NOP14 (NOP14 nucleolar protein) in Bos taurus [A5PKD1]

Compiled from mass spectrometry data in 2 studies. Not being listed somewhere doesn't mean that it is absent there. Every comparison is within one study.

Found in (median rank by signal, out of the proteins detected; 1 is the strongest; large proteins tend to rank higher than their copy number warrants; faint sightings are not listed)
- MDBK cells (Bos taurus with Caprine alphaherpesvirus 1); #1700 of 3100 (1 study)
- MDBK cells; #1700 of 3100 (1 study)

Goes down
- primary bovine myoblast lines derived from skeletal muscle and expanded in culture | conventional differentiation medium vs undifferentiated myoblasts in myoblast medium | 1.6-fold (n=2)